Title: RAB11FIP1 Rab11 family-interacting protein 1 in Homo sapiens [Q6WKZ4] (entries 1 to 227 of 681)

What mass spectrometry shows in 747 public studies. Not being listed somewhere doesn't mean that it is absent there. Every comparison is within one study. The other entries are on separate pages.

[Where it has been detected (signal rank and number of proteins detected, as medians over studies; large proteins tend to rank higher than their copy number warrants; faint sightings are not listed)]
- tonsil  no. 60 of 5000 (1 study)
- blastocyst  no. 410 of 5800 (1 study)
- mammary xenograft tumor (Homo sapiens with Mus musculus)  no. 580 of 8100 (1 study)
- JJN-3 cells  no. 740 of 8400 (1 study)
- iPSC-derived retinal pigment epithelium  no. 700 of 7600 (1 study)
- H1944 cells  no. 450 of 2700 (1 study)
- bronchial epithelial cells (Homo sapiens with Severe acute respiratory syndrome coronavirus 2)  no. 650 of 5400 (1 study)
- NCI-H292 cells  no. 700 of 6000 (1 study)
- SCC-25 cells  no. 520 of 3300 (1 study)
- RERF-LC-KJ cells  no. 530 of 3300 (1 study)
- MFM223 and MDA-MB-231 cells  no. 780 of 6900 (1 study)
- bronchial epithelial cells (Homo sapiens with Severe acute respiratory syndrome-related coronavirus)  no. 710 of 5400 (1 study)
- Ewing sarcoma cells  no. 830 of 7300 (1 study)
- ABC-1 cells  no. 560 of 3300 (1 study)
- HSC-6 cells  no. 600 of 3200 (1 study)
- luminal progenitor cells  no. 850 of 5800 (1 study)
- OVCAR-8 cells  no. 880 of 6000 (3 studies, 790 to 1600)
- urothelial cells (Homo sapiens with BK polyomavirus)  no. 1000 of 7500 (1 study)
- neutrophils  no. 640 of 2900 (5 studies, 360 to 1000)
- bronchoalveolar lavage fluid  no. 700 of 3300 (2 studies, 480 to 920)
- urothelial cells  no. 1100 of 7500 (1 study)
- organotypic epidermis  no. 1000 of 6700 (1 study)
- NCI-H1568 cells  no. 1000 of 7200 (1 study)
- blood neutrophils  no. 770 of 3800 (9 studies, middle half 750 to 800)
- H1975 cells  no. 710 of 3000 (1 study)
- bronchial epithelial cells  no. 950 of 5500 (1 study)
- BeWo b30 cells  no. 820 of 4000 (1 study)
- cytotrophoblast progenitor cells  no. 720 of 2900 (1 study)
- KBM-7 cells  no. 1200 of 7500 (1 study)
- GP2d cells  no. 1100 of 6200 (1 study)
- umbilical vein endothelial cells  no. 850 of 3600 (2 studies, 83 to 1600)
- A549-ACE2 cells (Homo sapiens with Severe acute respiratory syndrome-related coronavirus)  no. 1100 of 5700 (1 study)
- H441 cells  no. 1300 of 7600 (3 studies, 610 to 2200)
- AGS cells  no. 1100 of 5300 (3 studies, 730 to 1100)
- urothelial tumoroids  no. 930 of 3800 (1 study)
- pancreatic stroma  no. 1100 of 5300 (1 study)
- EOL-1 cells  no. 1200 of 5900 (1 study)
- BT-20 cells  no. 1400 of 8100 (1 study)
- esophageal epithelium  no. 790 of 2500 (1 study)
- gastric cancer cell lines  no. 1400 of 7500 (1 study)
- PEO1 cells  no. 1300 of 6300 (1 study)
- SCC13 cells  no. 1100 of 4400 (1 study)
- Calu-3 cells  no. 1400 of 7400 (2 studies, 1200 to 1700)
- bone marrow mesenchymal stromal cells  no. 1300 of 5800 (1 study)
- KM12SM cells  no. 1400 of 6700 (1 study)
- HFFF-TERT fibroblasts (Homo sapiens with Human betaherpesvirus 5)  no. 1500 of 7800 (1 study)
- pancreatic islets  no. 1100 of 4700 (3 studies, 940 to 2600)
- amnion  no. 780 of 2100 (1 study)
- esophagus  no. 980 of 3400 (5 studies, 880 to 1600)
- SKM-1 cells  no. 1300 of 6000 (1 study)
- monocytes  no. 930 of 3000 (3 studies, 830 to 1300)
- MUTZ-3 cells  no. 1100 of 4200 (1 study)
- dermal lymphatic endothelial cells  no. 1200 of 4600 (1 study)
- MDA-MB-468 cells  no. 1400 of 6200 (4 studies, 1100 to 2300)
- SKOV3-IP1 cells  no. 1400 of 6300 (1 study)
- PSN1 cells  no. 1700 of 8900 (1 study)
- MEL202 R625G-DEG cells  no. 1600 of 7900 (1 study)
- KM12C cells  no. 1500 of 6800 (1 study)
- 2-cell embryo  no. 1400 of 6100 (1 study)
- skin mast cells  no. 970 of 2900 (1 study)
- A431/CCKBR cells  no. 1100 of 3500 (1 study)
- renal proximal tubular epithelial cells  no. 1600 of 7500 (1 study)
- HFFF2 cells (Homo sapiens with Human betaherpesvirus 5)  no. 1500 of 6800 (1 study)
- HSMM-C3 cells  no. 1200 of 4100 (1 study)
- SNU-C5 cells (Homo sapiens with Escherichia coli)  no. 1800 of 9100 (1 study)
- intermediate monocytes  no. 1200 of 4100 (1 study)
- renal proximal tubular epithelial cells (Homo sapiens with BK polyomavirus)  no. 1600 of 7500 (1 study)
- MKN45 cells  no. 930 of 2400 (1 study)
- MRC-5 cells  no. 1500 of 5900 (1 study)
- LM3 cells  no. 1400 of 5300 (1 study)
- frontal lobe  no. 1100 of 3000 (1 study)
- KYSE-270 cells  no. 1800 of 8300 (1 study)
- MCF7 and T47D cells  no. 1700 of 7400 (1 study)
- OCI-AML3 cells  no. 1400 of 5100 (2 studies, 1300 to 1500)
- adipose tissue mast cells  no. 1100 of 3000 (1 study)
- Calu-3 cells (Homo sapiens with Severe acute respiratory syndrome coronavirus 2)  no. 1700 of 7400 (4 studies, 960 to 2500)
- hematopoietic stem cells  no. 1200 of 3500 (1 study)
- ACHN cells  no. 1200 of 3400 (1 study)
- SNU-C5 cells  no. 1800 of 8000 (1 study)
- RCC4 cells  no. 1600 of 6300 (1 study)
- uterine fluid  no. 980 of 2400 (1 study)
- mature monocyte-derived dendritic cells  no. 1200 of 3800 (1 study)
- GSC456 glioblastoma stem cells  no. 1700 of 7000 (1 study)
- peripheral blood mononuclear cells  no. 1600 of 6100 (4 studies, 1500 to 1700)
- NUGC-4 cells  no. 990 of 2300 (1 study)
- monocyte-derived macrophages  no. 1500 of 5000 (8 studies, middle half 900 to 2300)
- trophoblast stem cells  no. 1500 of 5200 (2 studies, 890 to 2100)
- HPNE cells  no. 1500 of 4900 (1 study)
- MOLM-13 cells  no. 1600 of 5800 (3 studies, 1500 to 2600)
- HEK293A cells  no. 1400 of 4400 (1 study)
- 451Lu cells  no. 1300 of 4000 (1 study)
- retinal pigment epithelium  no. 1800 of 7100 (1 study)
- skin organoid epidermis  no. 1800 of 7100 (1 study)
- MRC-5 cells (Homo sapiens with Simian adenovirus Y25 with Severe acute respiratory syndrome coronavirus 2)  no. 1600 of 5900 (1 study)
- colon  no. 1400 of 4600 (4 studies, 440 to 2400)
- vertebra bone marrow  no. 1600 of 5400 (1 study)
- SU.86.86 cells  no. 1900 of 7900 (1 study)
- OE33 cells  no. 1500 of 4600 (2 studies, 1400 to 1500)
- mature monocyte-derived dendritic cells (Homo sapiens with human herpesvirus 1)  no. 1300 of 3800 (1 study)
- NCI-H929 cells  no. 2000 of 8500 (1 study)
- OCI-Ly1 cells  no. 1900 of 7900 (1 study)
- monocyte-derived mature dendritic cells  no. 1400 of 3900 (1 study)
- OV231 cells  no. 1900 of 7200 (1 study)
- LS180 cells  no. 2300 of 11000 (1 study)
- sputum  no. 1100 of 2600 (1 study)
- SNU-387 cells  no. 1800 of 6300 (2 studies, 300 to 3200)
- germinal vesicle oocytes  no. 1700 of 6000 (1 study)
- Flp-In 293 cells  no. 1900 of 7700 (1 study)
- epithelium overlying fibroblastic foci  no. 1100 of 2500 (1 study)
- Flp-In T-REx 293 cells  no. 2000 of 8300 (1 study)
- COR-L24 cells  no. 2100 of 8500 (1 study)
- monocyte-derived mature dendritic cells (Homo sapiens with Human alphaherpesvirus 1)  no. 1400 of 3900 (1 study)
- CD4+ T cells  no. 2000 of 7700 (2 studies, 1600 to 2300)
- nasal secretions  no. 840 of 1400 (1 study)
- ocular surface  no. 920 of 1600 (1 study)
- mammary epithelial and breast cancer cell lines  no. 1500 of 4300 (1 study)
- PLB-985 cells  no. 1800 of 5900 (1 study)
- VCaP cells  no. 1900 of 6300 (2 studies, 1700 to 2000)
- T47D cells  no. 1500 of 4300 (8 studies, middle half 1300 to 1700)
- H226 cells  no. 1300 of 3100 (1 study)
- high-grade glioma  no. 1600 of 4600 (1 study)
- monocyte-derived mature dendritic cells (Homo sapiens with Human alphaherpesvirus 2)  no. 1500 of 3900 (1 study)
- HPAF-II cells  no. 1500 of 3800 (2 studies, 1400 to 1500)
- patient-derived tumoroids  no. 1900 of 6600 (1 study)
- LS174T cells  no. 1900 of 6000 (1 study)
- SK-BR-3 cells  no. 1800 of 5600 (3 studies, 910 to 2200)
- KG-1 cells  no. 1900 of 6000 (1 study)
- A-498 cells  no. 1800 of 5300 (2 studies, 1300 to 2200)
- UT-7 cells  no. 1900 of 5900 (1 study)
- ML-2 cells  no. 1900 of 5800 (1 study)
- OCI-AML2 cells  no. 1900 of 6100 (1 study)
- LS1034 cells  no. 2200 of 7900 (1 study)
- urothelial tumor cells  no. 1500 of 3700 (1 study)
- mature monocyte-derived dendritic cells (Homo sapiens with human herpesvirus 2)  no. 1500 of 3800 (1 study)
- THP-1 cells  no. 1800 of 5500 (12 studies, middle half 1500 to 2400)
- A549 cells (Homo sapiens with Simian adenovirus Y25 with Severe acute respiratory syndrome coronavirus 2)  no. 2000 of 6400 (1 study)
- KM12 cells  no. 2000 of 6700 (1 study)
- MEG-01 cells  no. 2100 of 7300 (2 studies, 900 to 3400)
- cervical squamous cell carcinoma cells  no. 2000 of 6300 (1 study)
- SD-1 cells  no. 1900 of 5700 (1 study)
- embryoid bodies  no. 2100 of 7200 (1 study)
- Mono-Mac-6 cells  no. 2000 of 6000 (1 study)
- low-grade serous ovarian carcinoma cell lines  no. 1900 of 5500 (1 study)
- PL-21 cells  no. 1900 of 5700 (1 study)
- pancreatic tumor  no. 2300 of 8200 (2 studies, 2100 to 2600)
- Capan-2 cells  no. 1800 of 4900 (1 study)
- DU145 cells  no. 2000 of 6200 (2 studies, 1800 to 2300)
- head and neck squamous cell carcinoma tumor  no. 2500 of 9200 (1 study)
- MNT-1 cells  no. 2000 of 5800 (2 studies, 1700 to 2300)
- low-density neutrophils  no. 1500 of 3200 (1 study)
- T cells  no. 1600 of 4000 (5 studies, 1000 to 2100)
- HCCLM3 cells  no. 2000 of 5800 (1 study)
- Ishikawa cells  no. 1900 of 5400 (2 studies, 680 to 3100)
- epidermis  no. 1100 of 1900 (1 study)
- ARPE-19 cells  no. 2100 of 6600 (2 studies, 1900 to 2300)
- HCT116 cells  no. 2000 of 5900 (26 studies, middle half 1700 to 2600)
- iPSC-derived cardiac cells  no. 2200 of 6800 (1 study)
- Hs 578T cells  no. 2000 of 5500 (1 study)
- lung  no. 2300 of 7300 (4 studies, 1600 to 3300)
- SIG-M5 cells  no. 2000 of 5800 (1 study)
- metastatic pancreatic ductal adenocarcinoma tumor  no. 2200 of 7000 (1 study)
- CD8+ CAR-T cells  no. 2200 of 6400 (1 study)
- circulating osteoprogenitor cells  no. 1400 of 2900 (1 study)
- A549 cells (Homo sapiens with Severe acute respiratory syndrome coronavirus 2)  no. 2100 of 6000 (2 studies, 1900 to 2300)
- N/TERT keratinocytes  no. 1900 of 4700 (1 study)
- kidney tubular epithelial cells  no. 2600 of 9200 (1 study)
- HEK293 Flp-In cells  no. 2500 of 8400 (1 study)
- Huh7 cells  no. 2400 of 7400 (9 studies, middle half 2000 to 2700)
- D283 Med cells  no. 2700 of 9600 (1 study)
- SUM159PT cells  no. 2100 of 5600 (5 studies, 1600 to 3300)
- AsPC-1 cells  no. 1800 of 4000 (3 studies, 1200 to 1900)
- gingival crevicular fluid (Homo sapiens with microbial community)  no. 1400 of 2500 (1 study)
- N/TERT-1 keratinocytes  no. 2300 of 6900 (1 study)
- SCC61 cells  no. 1600 of 3300 (1 study)
- OCI-AML5 cells  no. 2200 of 5900 (1 study)
- cancer cell lines  no. 2400 of 6900 (2 studies, 2200 to 2500)
- SW620 cells  no. 2300 of 6800 (3 studies, 1200 to 3400)
- naive pluripotent stem cells  no. 1900 of 4300 (1 study)
- HMC3 cells  no. 2600 of 8200 (1 study)
- BT-474 cells  no. 2200 of 5800 (4 studies, 2000 to 3000)
- HT-29 cells  no. 2600 of 8300 (4 studies, 2100 to 3800)
- MDA-MB-231 cells  no. 2100 of 5300 (24 studies, middle half 1200 to 2900)
- NB4 cells  no. 2000 of 4900 (2 studies, 2000 to 2100)
- KGN cells  no. 1700 of 3500 (1 study)
- AML cells  no. 2200 of 5800 (4 studies, 1100 to 3400)
- MM6 cells  no. 2200 of 5900 (1 study)
- embryonic stem cells  no. 2500 of 7200 (5 studies, 2300 to 4200)
- SK-OV-3 cells  no. 2000 of 4800 (3 studies, 1400 to 2100)
- regulatory T cells  no. 1600 of 3100 (1 study)
- CD4+ CAR-T cells  no. 2100 of 5100 (1 study)
- podocytes  no. 1600 of 2900 (1 study)
- MCF-7 cells  no. 2100 of 5200 (24 studies, middle half 1500 to 3100)
- pancreatic neuroendocrine neoplasm  no. 2500 of 7000 (1 study)
- NCI-H1975 cells  no. 2200 of 5500 (2 studies, 1200 to 3100)
- OVCAR-3 cells  no. 2700 of 8700 (2 studies, 2400 to 3100)
- A549 cells (Homo sapiens with Influenza A virus)  no. 2500 of 7100 (4 studies, 970 to 3600)
- monocyte-derived dendritic cells  no. 1400 of 2100 (1 study)
- SET-2 cells  no. 2300 of 5900 (1 study)
- H1299 cells  no. 2300 of 5700 (2 studies, 1300 to 3200)
- EGI-1 cells  no. 2300 of 5800 (1 study)
- lung tumor  no. 2400 of 6600 (3 studies, 1100 to 3400)
- exocrine pancreas parenchyma  no. 2300 of 5900 (1 study)
- U937 cells  no. 2300 of 5800 (5 studies, 840 to 4200)
- cultured breast cell line  no. 2500 of 6900 (1 study)
- A1847 cells  no. 2000 of 4400 (1 study)
- HaCaT cells  no. 2600 of 7100 (4 studies, 860 to 3200)
- peripheral blood AML blasts  no. 2300 of 5500 (1 study)
- THP-1 macrophages  no. 2300 of 5500 (7 studies, 1100 to 3900)
- K562 cells  no. 2400 of 6200 (20 studies, middle half 1800 to 2800)
- pancreatic β-like cell spheroids  no. 1500 of 2400 (1 study)
- pancreatic duct-like organoids  no. 2200 of 5200 (2 studies, 2000 to 2400)
- peripheral blood leukocytes  no. 2000 of 4100 (1 study)
- MM.1S cells  no. 2500 of 6400 (6 studies, 1600 to 3700)
- A2780 cells  no. 2700 of 7600 (2 studies, 1700 to 3600)
- chronic lymphocytic leukemia cells  no. 1900 of 3800 (3 studies, 1800 to 2500)
- fibroblasts (Homo sapiens with human cytomegalovirus)  no. 2500 of 6600 (1 study)
- KM12L4a cells  no. 2300 of 5600 (1 study)
- HAP1 cells  no. 2600 of 7100 (9 studies, middle half 1600 to 3000)
- synovial fibroblasts  no. 2400 of 6000 (1 study)
- AMO-1 cells  no. 2300 of 5300 (1 study)
- AC16 cells  no. 2500 of 6500 (2 studies, 960 to 4100)
- U-87 MG cells  no. 2700 of 7400 (1 study)
- prostate cancer organoids  no. 2600 of 7100 (1 study)
- NT2 cells  no. 2400 of 6100 (2 studies, 1300 to 3600)
- GAMG cells  no. 2700 of 7400 (1 study)
- choroid plexus organoids  no. 2500 of 6300 (1 study)
- ovarian clear cell carcinoma cells  no. 2500 of 6100 (1 study)